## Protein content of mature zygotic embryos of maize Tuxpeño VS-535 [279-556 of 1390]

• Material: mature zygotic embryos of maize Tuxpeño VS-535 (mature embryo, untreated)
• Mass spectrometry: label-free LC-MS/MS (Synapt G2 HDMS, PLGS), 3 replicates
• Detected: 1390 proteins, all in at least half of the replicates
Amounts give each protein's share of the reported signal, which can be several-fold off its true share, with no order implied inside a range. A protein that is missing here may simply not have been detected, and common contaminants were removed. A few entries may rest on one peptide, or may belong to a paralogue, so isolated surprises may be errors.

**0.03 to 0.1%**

| gene or accession | accession | description |
| --- | --- | --- |
| A0A1X8C9D1 | A0A1X8C9D1 | Uncharacterized protein |
| A5A5E7 | A5A5E7 | Protein disulfide-isomerase |
| ALA2_3 | A0A317YIT9 | Alanine aminotransferase 2 |
| APX1_5 | A0A3L6DFG2 | L-ascorbate peroxidase 1_ cytosolic |
| APX1_7 | A0A317YFV6 | L-ascorbate peroxidase 1_ cytosolic |
| AR3 | E9JVD4 | Aldose reductase |
| At3g15020 | A0A3L6DPN9 | Malate dehydrogenase |
| B4FHH4 | B4FHH4 | Triosephosphate isomerase, cytosolic |
| B4FNQ5 | B4FNQ5 | Histone H4 |
| B4FY90 | B4FY90 | Triosephosphate isomerase, cytosolic |
| B4G0Z7 | B4G0Z7 | Uncharacterized protein |
| B4G1F3 | B4G1F3 | Tubulin beta chain |
| B6SJK9 | B6SJK9 | Dirigent protein |
| B6SKW0 | B6SKW0 | Histone H4 |
| B6SNC1 | B6SNC1 | Acyl-desaturase |
| B6STY9 | B6STY9 | Salt tolerance protein |
| B6T0X0 | B6T0X0 | Histone H4 |
| B6T145 | B6T145 | Histone H4 |
| B6T2R0 | B6T2R0 | Triosephosphate isomerase_ cytosolic |
| B6T505 | B6T505 | Tubulin beta chain |
| B6T5U3 | B6T5U3 | Histone H4 |
| B6T887 | B6T887 | Salt tolerance protein |
| B6TB39 | B6TB39 | Fructokinase-2 |
| B6TGF1 | B6TGF1 | Malate dehydrogenase |
| B6TJT5 | B6TJT5 | 14-3-3-like protein GF14-6 |
| B6TPH0 | B6TPH0 | Lactoylglutathione lyase |
| B6TSQ9 | B6TSQ9 | Aspartic proteinase oryzasin-1 |
| B6TYP2 | B6TYP2 | Acyl-desaturase |
| B6UB73 | B6UB73 | APx1-Cytosolic Ascorbate Peroxidase |
| B7ZX06 | B7ZX06 | 60S acidic ribosomal protein P0 |
| B8A2B4 | B8A2B4 | WD_REPEATS_REGION domain-containing protein |
| BBBI | A0A3L6FCI6 | Bowman-Birk type trypsin inhibitor |
| BIPE3_1 | A0A3L6F420 | Luminal-binding protein 3 |
| C0P597 | C0P597 | Tubulin beta chain |
| C0PDB9 | C0PDB9 | Tubulin beta chain |
| C0PLZ0 | C0PLZ0 | HATPase_c domain-containing protein |
| C5IHD0 | C5IHD0 | Pyruvate_ phosphate dikinase |
| C5IHE4 | C5IHE4 | Pyruvate_ phosphate dikinase |
| D0EZP0 | D0EZP0 | Malate dehydrogenase |
| ENO1_1 | A0A3L6FDZ8 | Enolase 1 |
| FRK2 | A0A3L6EDF1 | Fructokinase-2 |
| GAPCP2 | A0A3L6F7T3 | Glyceraldehyde-3-phosphate dehydrogenase GAPCP2_ chloroplastic |
| GLYI-11_3 | A0A3L6G6C9 | Lactoylglutathione lyase |
| GRF1 | P49106 | 14-3-3-like protein GF14-6 |
| GRF1_4 | A0A3L6FUT9 | 14-3-3-like protein GF14-6 |
| GRF2 | Q01526 | 14-3-3-like protein GF14-12 |
| H4_13 | A0A3L6FB98 | Histone H4 |
| HSP81-1_1 | A0A3L6E486 | Heat shock protein 81-1 |
| HSP81-1_2 | A0A317Y293 | Heat shock protein 81-1 |
| LEA14-A_1 | A0A317YDB0 | Late embryogenesis abundant protein Lea14-A |
| LOC100191561 | B4F989 | Actin-7 |
| LOC100191638 | B4F9K0 | Late embryogenesis abundant protein group 2 |
| LOC100191672 | A0A1D6N323 | Stearoyl-acyl-carrier-protein desaturase1 |
| LOC100192652 | B6T7F2 | Acyl-desaturase |
| LOC100193705 | A0A1D6KCZ2 | Alanine aminotransferase 2 mitochondrial |
| LOC100216599 | A0A1D6PUK8 | Aconitate hydratase |
| LOC100216946 | B4FKM1 | Guanine nucleotide-binding protein beta subunit-like protein |
| LOC100272900 | B4FRJ1 | Malate dehydrogenase |
| LOC100273428 | B4FVH1 | Malate dehydrogenase |
| LOC100273658 | A0A096SSY4 | Tubulin beta chain |
| LOC100274196 | B6TEW3 | Bowman-Birk type trypsin inhibitor |
| LOC100274264 | B4FZU8 | Malate dehydrogenase |
| LOC100279512 | K7TL05 | General regulatory factor2 |
| LOC100280540 | B6SI11 | Actin-2 |
| LOC100280585 | B6SJ21 | Guanine nucleotide-binding protein beta subunit-like protein |
| LOC100280618 | B4FN23 | Dirigent protein |
| LOC100282399 | C0P3K6 | Aspartic proteinase A1 |
| LOC100282849 | A0A1D6GRB4 | Alanine aminotransferase5 |
| LOC100283392 | B4FN24 | Peroxiredoxin |
| LOC100283878 | B4FRH8 | Actin-7 |
| LOC100284697 | B4FBK3 | Eukaryotic initiation factor 4A |
| LOC100304239 | C0HDZ6 | Actin-7 |
| LOC100381643 | C0HHR4 | Actin-7 |
| LOC100382290 | C0P664 | Tubulin beta chain |
| LOC100383576 | C0PH85 | Tubulin beta chain |
| LOC103639279 | B6TM55 | APx1-Cytosolic Ascorbate Peroxidase |
| LOC542247 | C0P6F8 | Sucrose synthase |
| lox3 | Q8W0V2 | Lipoxygenase |
| Maz81 | P93637 | Actin |
| Maz87 | P93635 | Actin |
| MMDHI | A0A3L6FDC0 | Malate dehydrogenase |
| OBAP2A | B4FFK9 | Oil body-associated protein 2A |
| Os03g0700400 | A0A317Y8F5 | Putative linoleate 9S-lipoxygenase 3 |
| Os05g0567100_4 | A0A3L6DUK6 | Aspartic proteinase oryzasin-1 |
| Os05g0567100_5 | A0A3L6EES6 | Aspartic proteinase oryzasin-1 |
| Os08g0191100_0 | A0A3L6EZ93 | Aconitate hydratase |
| Os12g0623900 | A0A317Y694 | 5-methyltetrahydropteroyltriglutamate--homocysteine methyltransferase 1 |
| PDC2_1 | A0A317Y9W8 | Pyruvate decarboxylase 2 |
| pdc3 | Q8S4W8 | Pyruvate decarboxylase |
| PDI | P52588 | Protein disulfide-isomerase |
| PDIL1-1 | Q5EUE1 | Protein disulfide-isomerase |
| PDI_0 | A0A3L6F8B4 | Protein disulfide-isomerase |
| PGMC2_1 | A0A3L6EC17 | Phosphoglucomutase_ cytoplasmic 2 |
| PGMC2_2 | A0A3L6E986 | Phosphoglucomutase_ cytoplasmic 2 |
| POD1 | B6U9S6 | APx1-Cytosolic Ascorbate Peroxidase |
| PPDK2 | A0A3L6DVY3 | Pyruvate_ phosphate dikinase 2 |
| PRXIIC | A0A3L6DPG5 | Peroxiredoxin |
| Q3HUP7 | Q3HUP7 | Putative stearoyl-acyl-carrier protein desaturase |
| Q3HUP8 | Q3HUP8 | Putative stearoyl-acyl-carrier protein desaturase |
| Q41741 | Q41741 | Eukaryotic initiation factor 4A |
| Q5EBY7 | Q5EBY7 | Heat shock protein 70 |
| Q9AXG8 | Q9AXG8 | Lipoxygenase |
| Q9M7E2 | Q9M7E2 | Elongation factor 1-alpha |
| RACK1A_0 | A0A3L6E4Z8 | Guanine nucleotide-binding protein subunit beta-like protein A |
| RACK1A_1 | A0A3L6DUI8 | Guanine nucleotide-binding protein subunit beta-like protein A |
| RP-P0 | O24573 | Large ribosomal subunit protein uL10 |
| RP-P0_0 | A0A3L6EYT2 | 60S acidic ribosomal protein P0 |
| SAD1 | B4F9Q1 | Stearoyl-acyl carrier protein desaturase-1 |
| SALT_2 | A0A3L6ED44 | Dirigent protein |
| SDH | A0A317Y8Z2 | Sorbitol dehydrogenase |
| SSI2_0 | A0A3L6FEH6 | Stearoyl-[acyl-carrier-protein] 9-desaturase 2_ chloroplastic |
| SSI2_1 | A0A3L6DJ98 | Stearoyl-[acyl-carrier-protein] 9-desaturase 2_ chloroplastic |
| SUS1 | P49036 | Sucrose synthase 2 |
| SUS1_0 | A0A3L6DF72 | Sucrose synthase |
| tif4A2 | Q9SYS8 | Translation initiation factor 4A2 |
| TUBA3 | P22275 | Tubulin alpha-3 chain |
| TUBB1 | P18025 | Tubulin beta-1 chain |
| TUBB2 | P18026 | Tubulin beta-2 chain |
| TUBB5 | Q43697 | Tubulin beta-5 chain |
| TUBB6 | Q41783 | Tubulin beta-6 chain |
| TUBB7 | Q41784 | Tubulin beta-7 chain |
| TUBB7_3 | A0A3L6DEE4 | Tubulin beta chain |
| TUBB8 | Q41785 | Tubulin beta-8 chain |
| UGPA_0 | A0A3L6G418 | UTP--glucose-1-phosphate uridylyltransferase |
| ZEAMMB73_Zm00001d004855 | A0A1D6EHT1 | Actin-7 |
| ZEAMMB73_Zm00001d006008 | A0A1D6ES21 | Heat shock protein 90-2 |
| ZEAMMB73_Zm00001d008619 | K7UUB0 | Triose phosphate isomerase3 |
| ZEAMMB73_Zm00001d009227 | A0A1D6FI94 | Tr-type G domain-containing protein |
| ZEAMMB73_Zm00001d009594 | A0A1D6FKF4 | Aspartic proteinase A1 |
| ZEAMMB73_Zm00001d009640 | A0A1D6FKW0 | Malate dehydrogenase |
| ZEAMMB73_Zm00001d010321 | A0A1D6FQF0 | Pyruvate orthophosphate dikinase2 |
| ZEAMMB73_Zm00001d011086 | A0A1D6FW12 | Actin-7 |
| ZEAMMB73_Zm00001d012033 | A0A1D6G651 | Stearoyl-acyl-carrier-protein desaturase2 |
| ZEAMMB73_Zm00001d013494 | B6SIZ2 | Oleosin |
| ZEAMMB73_Zm00001d014993 | A0A1D6GYM2 | Luminal-binding protein 2 |
| ZEAMMB73_Zm00001d016694 | A0A1D6H9V7 | Poly [ADP-ribose] polymerase 3 |
| ZEAMMB73_Zm00001d020342 | A0A1D6I3L1 | Elongation factor 2 |
| ZEAMMB73_Zm00001d020898 | A0A1D6I6T7 | Heat shock protein 90-2 |
| ZEAMMB73_Zm00001d021789 | A0A1D6IFM2 | SH3 domain-containing protein |
| ZEAMMB73_Zm00001d024245 | A0A1D6IYD6 | Glyoxylase1 |
| ZEAMMB73_Zm00001d025617 | A0A1D6J841 | General regulatory factor2 |
| ZEAMMB73_Zm00001d028709 | A0A1D6JYW7 | Ascorbate peroxidase homolog3 |
| ZEAMMB73_Zm00001d030698 | B6SIR7 | Uncharacterized protein |
| ZEAMMB73_Zm00001d033623 | A0A1D6L0J4 | Lipoxygenase |
| ZEAMMB73_Zm00001d034773 | A0A1D6LB93 | Elongation factor 2 |
| ZEAMMB73_Zm00001d034807 | A0A1D6LBH9 | Late embryogenesis abundant protein group 2 |
| ZEAMMB73_Zm00001d035559 | A0A1D6LH68 | Dirigent protein |
| ZEAMMB73_Zm00001d035621 | A0A1D6LHL1 | Aspartic proteinase A1 |
| ZEAMMB73_Zm00001d035722 | A0A1D6LI44 | Actin-7 |
| ZEAMMB73_Zm00001d036664 | A0A1D6LQ82 | Putative phosphoglucomutase cytoplasmic 1 |
| ZEAMMB73_Zm00001d036666 | A0A1D6LQ83 | Putative phosphoglucomutase cytoplasmic 1 |
| ZEAMMB73_Zm00001d037882 | A0A1D6M1J8 | Elongation factor 1-alpha 2 |
| ZEAMMB73_Zm00001d039043 | A0A1D6MD15 | Aspartic proteinase A1 |
| ZEAMMB73_Zm00001d040026 | A0A1D6MM93 | Bowman-Birk type trypsin inhibitor |
| ZEAMMB73_Zm00001d042344 | A0A1D6N316 | Stearoyl-acyl-carrier-protein desaturase1 |
| ZEAMMB73_Zm00001d043158 | B4FTM1 | Tubulin beta chain |
| ZEAMMB73_Zm00001d043464 | A0A1R3PYI9 | Oil body-associated protein 2A |
| ZEAMMB73_Zm00001d047253 | A0A1D6P848 | Sucrose synthase |
| ZEAMMB73_Zm00001d047757 | A0A1D6PD08 | Ascorbate peroxidase-like protein |
| ZEAMMB73_Zm00001d049099 | A0A1D6PSC4 | Protein disulfide-isomerase |
| ZEAMMB73_Zm00001d049409 | A0A1D6PUL3 | Aconitate hydratase |
| ZEAMMB73_Zm00001d052855 | A0A1D6QKI4 | HSP protein |
| Zm00014a_009975 | A0A317YEZ6 | Actin-2 |
| Zm00014a_014370 | A0A3L6EW73 | Actin-2 |
| Zm00014a_017419 | A0A3L6DIB4 | Triosephosphate isomerase_ cytosolic |
| Zm00014a_026726 | A0A3L6ERH1 | Actin-1 |
| Zm00014a_035183 | A0A3L6F536 | Actin-7 |
| Zm00014a_037250 | A0A3L6ERW7 | Tubulin alpha chain |
| Zm00014a_041938 | A0A317Y2W3 | Uncharacterized protein |
| Zm00014a_044671 | A0A3L6EYH0 | Poly [ADP-ribose] polymerase |

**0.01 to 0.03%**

| id | protein id | protein |
| --- | --- | --- |
| ADH2 | A0A3L6F9B8 | Alcohol dehydrogenase 2 |
| ALA2_2 | A0A3L6EGC6 | Alanine aminotransferase 2 |
| alt | O82443 | Alanine aminotransferase |
| ANNAT7 | A0A3L6E9N5 | Annexin |
| APX1_0 | A0A3L6ENY6 | L-ascorbate peroxidase 1_ cytosolic |
| APX1_8 | A0A317YAU5 | L-ascorbate peroxidase 1_ cytosolic |
| B4FS18 | B4FS18 | PEROXIDASE_4 domain-containing protein |
| B6SZ05 | B6SZ05 | Histone H2A |
| B6T7L9 | B6T7L9 | 14-3-3-like protein |
| B6T8C2 | B6T8C2 | Histone H2A |
| B6T8L6 | B6T8L6 | Fructokinase-2 |
| B6TB29 | B6TB29 | Fructokinase-2 |
| B6TBX3 | B6TBX3 | GTP-binding nuclear protein |
| B6TBZ8 | B6TBZ8 | Alanine aminotransferase 2 |
| B6TEC1 | B6TEC1 | Sorbitol dehydrogenase |
| B6TFF6 | B6TFF6 | Enoyl-[acyl-carrier-protein] reductase |
| B6THF2 | B6THF2 | Fructokinase-2 |
| B6TP93 | B6TP93 | Fructokinase-2 |
| B6TPJ8 | B6TPJ8 | Fructokinase-2 |
| B6U1A7 | B6U1A7 | Glutathione S-transferase GSTF2 |
| B7ZYU3 | B7ZYU3 | PfkB domain-containing protein |
| C0P778 | C0P778 | Tubulin beta chain |
| CDC48_1 | A0A317YBF8 | ATP-dependent DNA helicase |
| F8UV61 | F8UV61 | Cell division cycle protein 48 |
| GF14D_0 | A0A3L6EZ34 | 14-3-3-like protein GF14-D |
| GF14D_2 | A0A3L6G2K2 | 14-3-3-like protein GF14-D |
| GF14D_4 | A0A3L6DCW1 | 14-3-3-like protein GF14-D |
| GlxI | Q6XC06 | Lactoylglutathione lyase |
| GST1 | A0A3L6DUZ9 | Glutathione S-transferase 1 |
| H3C2 | P69246 | Histone H3.2 |
| LOC100193260 | B4G1P4 | GTP-binding nuclear protein |
| LOC100193398 | B4F9H6 | Superoxide dismutase |
| LOC100193519 | B4FFA7 | Enoyl-[acyl-carrier-protein] reductase |
| LOC100216750 | B4FJK0 | Histone H2A |
| LOC100273404 | B4FVB1 | Actin-7 |
| LOC100282190 | B4FQM2 | Pyrophosphate--fructose 6-phosphate 1-phosphotransferase subunit beta |
| LOC100283066 | A0A1D6KL30 | Sorbitol dehydrogenase |
| LOC100286153 | B6UF55 | 5-methyltetrahydropteroyltriglutamate--homocysteine methyltransferase |
| LOC100381658 | C0HHU2 | 23-bisphosphoglycerate-independent phosphoglycerate mutase 1 |
| LOC100382182 | C0P567 | Pyrophosphate--fructose 6-phosphate 1-phosphotransferase subunit beta |
| LOC100382806 | K7V044 | GTP-binding nuclear protein |
| LOC100382880 | A0A1D6GQ42 | Cell division cycle protein 48 |
| LOC100501512 | B6T101 | Histone H2A |
| LOC103639303 | B4FMH5 | Histone H2A |
| LOC103645840 | A0A1D6DW07 | D-3-phosphoglycerate dehydrogenase |
| LOC541714 | B8A1R8 | 5-methyltetrahydropteroyltriglutamate--homocysteine methyltransferase 1 |
| LOC541919 | B7ZX31 | pyruvate decarboxylase |
| LOC542115 | C0PK05 | Lactoylglutathione lyase |
| LOC542285 | B4FRG1 | 14-3-3-like protein |
| LOC542749 | Q43863 | Annexin |
| LOC542764 | B4F925 | Superoxide dismutase |
| MDHC_0 | A0A317YK77 | Malate dehydrogenase |
| OBAP1A | B4FFZ9 | Oil body-associated protein 1A |
| OLP1_0 | A0A3L6FIH8 | Osmotin-like protein |
| Os05g0573700_4 | A0A3L6DMT8 | Ketol-acid reductoisomerase_ chloroplastic |
| P40280 | P40280 | Histone H2A |
| P80610 | P80610 | Unknown protein from spot 128 of 2D-PAGE of etiolated coleoptile |
| pco097024a | A0A1D6KUI9 | Cell division control protein 48 homolog D |
| PFP-BETA | A0A1D6NR86 | Pyrophosphate--fructose 6-phosphate 1-phosphotransferase subunit beta |
| PFP-BETA_0 | A0A3L6DGI5 | Pyrophosphate--fructose 6-phosphate 1-phosphotransferase subunit beta |
| PFP-BETA_1 | A0A3L6E6M0 | Pyrophosphate--fructose 6-phosphate 1-phosphotransferase subunit beta |
| PGDH1_1 | A0A3L6FR28 | D-3-phosphoglycerate dehydrogenase |
| Q08062 | Q08062 | Malate dehydrogenase, cytoplasmic |
| Q0QWI2 | Q0QWI2 | Sorbitol dehydrogenase |
| RAN2_3 | A0A3L6DP88 | GTP-binding nuclear protein |
| SODA.3 | P41980 | Superoxide dismutase [Mn] 3.4, mitochondrial |
| tua4 | Q08333 | Alpha tubulin |
| TUBA6 | P33627 | Tubulin alpha-6 chain |
| TUBB3 | Q43695 | Tubulin beta-3 chain |
| TUBB4 | Q41782 | Tubulin beta-4 chain |
| TUBB5_1 | A0A3L6FDV3 | Tubulin beta chain |
| TUBB6_1 | A0A3L6FKM7 | Tubulin beta chain |
| ZEAMMB73_Zm00001d002051 | A0A1D6DW08 | D-3-phosphoglycerate dehydrogenase 3 chloroplastic |
| ZEAMMB73_Zm00001d003730 | A0A1D6EBC0 | Histone H3.2 |
| ZEAMMB73_Zm00001d006056 | A0A1D6ESJ9 | L-ascorbate peroxidase 2 cytosolic |
| ZEAMMB73_Zm00001d007446 | A0A1D6F6I5 | 14-3-3-like protein |
| ZEAMMB73_Zm00001d008216 | A0A1D6FAY2 | Tubulin beta chain |
| ZEAMMB73_Zm00001d008414 | A0A1D6FCM2 | L-ascorbate peroxidase 2 cytosolic |
| ZEAMMB73_Zm00001d009638 | A0A1D6FKV6 | Ketol-acid reductoisomerase |
| ZEAMMB73_Zm00001d012675 | B6SKA0 | Glutathione S-transferase 1 |
| ZEAMMB73_Zm00001d013612 | A0A1D6GKZ8 | Tubulin beta chain |
| ZEAMMB73_Zm00001d013644 | A0A1D6GL75 | 5-methyltetrahydropteroyltriglutamate--homocysteine methyltransferase 1 |
| ZEAMMB73_Zm00001d014124 | A0A1D6GQ45 | Cell division cycle protein 48 |
| ZEAMMB73_Zm00001d014258 | A0A1D6GRA6 | Alanine aminotransferase5 |
| ZEAMMB73_Zm00001d020786 | A0A1D6I684 | L-ascorbate peroxidase 2 cytosolic |
| ZEAMMB73_Zm00001d022383 | A0A1D6ILX2 | L-ascorbate peroxidase 2 cytosolic |
| ZEAMMB73_Zm00001d025381 | K7U3E1 | Histone H3.2 |
| ZEAMMB73_Zm00001d030216 | A0A1D6KAX1 | Triosephosphate isomerase cytosolic |
| ZEAMMB73_Zm00001d030685 | A0A1D6KDY5 | L-ascorbate peroxidase 2 cytosolic |
| ZEAMMB73_Zm00001d032742 | A0A1D6KTR8 | Aspartic proteinase A1 |
| ZEAMMB73_Zm00001d032859 | A0A1D6KUJ0 | Cell division control protein 48 homolog D |
| ZEAMMB73_Zm00001d033480 | A0A1D6KZ65 | 5-methyltetrahydropteroyltriglutamate--homocysteine methyltransferase |
| ZEAMMB73_Zm00001d034761 | A0A1D6LAN8 | Actin-7 |
| ZEAMMB73_Zm00001d035037 | A0A1Q1AN58 | Fructokinase-2 |
| ZEAMMB73_Zm00001d035038 | A0A1D6LDS7 | Fructokinase-like 1 chloroplastic |
| ZEAMMB73_Zm00001d038045 | A0A1D6M2V9 | Aspartic proteinase A1 |
| ZEAMMB73_Zm00001d038449 | A0A1D6M6E0 | Sorting nexin 2B |
| ZEAMMB73_Zm00001d038867 | A0A1D6MBH1 | Uncharacterized protein |
| ZEAMMB73_Zm00001d040509 | A0A1D6MR52 | Tubulin beta chain |
| ZEAMMB73_Zm00001d043086 | A0A1D6N8I8 | 23-bisphosphoglycerate-independent phosphoglycerate mutase 1 |
| ZEAMMB73_Zm00001d044054 | A0A1D6NHH6 | GTP-binding nuclear protein |
| ZEAMMB73_Zm00001d049059 | B6SUD1 | Alcohol dehydrogenase 2 |
| ZEAMMB73_Zm00001d051839 | A0A1D6QA12 | ARM repeat superfamily protein |
| ZEAMMB73_Zm00001d054096 | A0A1D6QVA2 | L-ascorbate peroxidase 2 cytosolic |
| Zm00014a_006084 | A0A3L6FK55 | VAMP-like protein YKT61 |
| Zm00014a_019795 | A0A317YDH8 | Actin-3 |
| Zm00014a_021056 | A0A3L6E4W9 | PEROXIDASE_4 domain-containing protein |
| Zm00014a_025137 | A0A317Y8E2 | Aspartic proteinase oryzasin-1 |